# LYS1 – Saccharopine dehydrogenase [NAD(+), L-lysine-forming], Saccharomyces cerevisiae [P38998]

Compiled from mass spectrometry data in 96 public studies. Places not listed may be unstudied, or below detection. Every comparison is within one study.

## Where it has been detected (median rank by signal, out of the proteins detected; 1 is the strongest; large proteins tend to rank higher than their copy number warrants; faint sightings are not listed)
- cultured cells [#590 of 2900 (86 studies, middle half 320 to 860)]
- meiotic cells [#820 of 2600 (1 study)]
- yeast bread (Triticum aestivum with Saccharomyces cerevisiae) [#840 of 1400 (1 study)]
- colonies [#1200 of 2500 (1 study)]

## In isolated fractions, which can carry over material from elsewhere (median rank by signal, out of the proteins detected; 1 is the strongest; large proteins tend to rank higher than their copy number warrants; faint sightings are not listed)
- cultured cells, 1,000 g pellet [#450 of 3900 (1 study)]
- cultured cells, 78,000 g pellet [#390 of 2800 (1 study)]
- cultured cells, 12,000 g pellet [#450 of 3600 (1 study)]
- cultured cells, 24,000 g pellet [#460 of 3400 (1 study)]
- cultured cells, mitochondria [#470 of 3500 (2 studies, 210 to 730)]
- cultured cells, 3,000 g pellet [#580 of 3900 (1 study)]
- cultured cells, vacuoles [#440 of 2100 (1 study)]
- cultured cells, 6,000 g pellet [#690 of 4000 (1 study)]
- cultured cells, soluble fraction [#570 of 1900 (2 studies, 360 to 780)]
- cultured cells, crude membranes [#820 of 3500 (1 study)]
- cultured cells, chromatin [#1000 of 4600 (1 study)]
- cultured cells, insoluble fraction [#850 of 3200 (1 study)]

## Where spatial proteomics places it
- cytosol (UniProt gives peroxisome) [yeast cells]
- endoplasmic reticulum (UniProt gives peroxisome) [yeast cells]

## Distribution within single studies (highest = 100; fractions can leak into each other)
- fractions of cultured cells: crude membranes 100, whole 54, carbonate-washed membranes 11, ER membranes, Rtn1 immunoisolation 5
- fractions of cultured cells: 1,000 g pellet 100, 3,000 g pellet 79, 12,000 g pellet 70, 78,000 g pellet 63, down to cytosol 16

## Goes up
- tryptophan-lacking vs tryptophan-containing medium, both in hydroxyurea — ymr1∆ inp53∆ mutant Saccharomyces cerevisiae cells — 1.8× (n=3)
- rrp6 deletion vs wild type, both naive — Saccharomyces cerevisiae BY4741 rrp6 deletion cells vs Saccharomyces cerevisiae BY4741 wild-type cells — 1.7× (n=4)
- ubc4 deletion vs wild type — exponentially growing Saccharomyces cerevisiae W303 cells in YEPD medium at 25 °C — 1.3× (n=3)
- pho81 deletion vs wild type, both under phosphate starvation — Saccharomyces cerevisiae W303-derived yeast cells — 1.6× (n=3)
- atg13 pho81 double deletion vs wild type, both under phosphate starvation — Saccharomyces cerevisiae W303-derived yeast cells — 1.7× (n=3)

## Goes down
- nitrogen limitation (C/N 30) vs carbon limitation — Saccharomyces cerevisiae chemostat cultures at dilution rate 0.2 per hour — 1.7× (n=2)
- nitrogen limitation (C/N 50) vs carbon limitation — Saccharomyces cerevisiae chemostat cultures at dilution rate 0.2 per hour — 1.6× (n=2)
- spe1 deletion vs wild type, both under 6 h nitrogen starvation — Saccharomyces cerevisiae BY4741 yeast cells — 2.2× (n=4)
- tif51A-3 eIF5A mutant vs wild-type, both at 25°C — Saccharomyces cerevisiae BY4741 cells grown in YPD — 2.1× (n=3)